Title: P2RX3 (P2X purinoceptor 3) in Homo sapiens

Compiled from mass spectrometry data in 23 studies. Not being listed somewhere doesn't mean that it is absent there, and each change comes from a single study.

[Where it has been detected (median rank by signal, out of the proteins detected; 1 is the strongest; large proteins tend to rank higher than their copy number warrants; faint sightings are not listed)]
induced neurons  rank 950 of 5900 (5 studies, 390 to 1700)
iPSC-derived neurons  rank 1100 of 6800 (4 studies, 420 to 2400)
midbrain organoids  rank 1500 of 6300 (1 study)
iPSC-derived dopaminergic neurons  rank 1900 of 8800 (1 study)
Mast97 cells  rank 2000 of 8700 (1 study)
KCNR cells  rank 2600 of 8700 (1 study)
iPSC-derived neuronal cells  rank 2800 of 7600 (1 study)
MAST109 cells  rank 3000 of 8700 (1 study)
iPSC-derived neural cells  rank 2900 of 8300 (1 study)
pluripotent stem cell-derived neurons  rank 2800 of 4100 (1 study)
cortical organoids  rank 3200 of 4900 (1 study)
SH-SY5Y cells  rank 5900 of 8700 (1 study)

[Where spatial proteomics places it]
plasma membrane  iNeurons

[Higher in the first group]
14 days of differentiation (PBS) vs undifferentiated [human neural stem cells differentiated in culture for 14 days vs human neural stem cells in culture]: 6.5× (n=3)
Ngn2-induced neurons (18 days) vs hiPSCs [human hiPSC-derived Ngn2-induced neurons vs human hiPSCs]: 220× (n=2)
day 4 vs day 0 of neuronal differentiation [H9 human embryonic stem cells differentiating into induced neurons by NGN2 induction]: 2.7× (n=2)
day 6 vs day 0 of neuronal differentiation [H9 human embryonic stem cells differentiating into induced neurons by NGN2 induction]: 16× (n=2)
day 8 vs day 0 of neuronal differentiation [H9 human embryonic stem cells differentiating into induced neurons by NGN2 induction]: 33× (n=2)
day 10 vs day 0 of neuronal differentiation [H9 human embryonic stem cells differentiating into induced neurons by NGN2 induction]: 52× (n=2)
day 12 vs day 0 of neuronal differentiation [H9 human embryonic stem cells differentiating into induced neurons by NGN2 induction]: 69× (n=2)
9 days of differentiation vs undifferentiated iPSCs [human iPSC-derived NGN2-induced glial-free excitatory neurons (igNeurons) differentiated from iPSCs]: quantified only in Day 9 (n=3)
day 40 neurons vs undifferentiated iPSCs [human iPSC-derived NGN2-induced glial-free excitatory neurons (igNeurons) differentiated from iPSCs]: quantified only in Day 40 (n=3)
day 7 of neuronal induction vs undifferentiated iPSCs [human iPSC-derived cells carrying doxycycline-inducible NGN2, cultured feeder-free]: quantified only in Day 7 neurons (n=3)
day 14 of neuronal induction vs undifferentiated iPSCs [human iPSC-derived cells carrying doxycycline-inducible NGN2, cultured feeder-free]: quantified only in Day 14 neurons (n=3)
day 17 of differentiation vs day 0 [human induced pluripotent stem cells differentiated into keratinocytes in culture]: quantified only in Day 17 (n=5)
day 3 of neuronal differentiation vs undifferentiated iPSCs [human KOLF2.1J iPSCs differentiated into neurons in culture]: quantified only in day 3 (n=5)
day 7 of neuronal differentiation vs undifferentiated iPSCs [human KOLF2.1J iPSCs differentiated into neurons in culture]: quantified only in day 7 (n=5)
day 10 of neuronal differentiation vs undifferentiated iPSCs [human KOLF2.1J iPSCs differentiated into neurons in culture]: quantified only in day 10 (n=5)
day 14 of neuronal differentiation vs undifferentiated iPSCs [human KOLF2.1J iPSCs differentiated into neurons in culture]: quantified only in day 14 (n=5); this study has 2 more such comparisons
day 5 vs day 0 of doxycycline-induced NGN3 differentiation [human NGN3-inducible iPSC-derived neurons (NGN3m line) differentiated in culture]: quantified only in Day 5 (n=3)
day 5 vs day 3 of doxycycline-induced NGN3 differentiation [human NGN3-inducible iPSC-derived neurons (NGN3m line) differentiated in culture]: 99× (n=3)
day 15 of differentiation vs day 0, wild type [human LUHMES cells differentiated towards neurons in culture]: quantified only in WT day 15 (n=3)
differentiation time point 10 vs time point 1 [human iPSC-derived patterned motor neurons]: 11× (n=2)

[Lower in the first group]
fragile X syndrome vs control [neurons differentiated from human pluripotent stem cells]: 1.7× (n=4)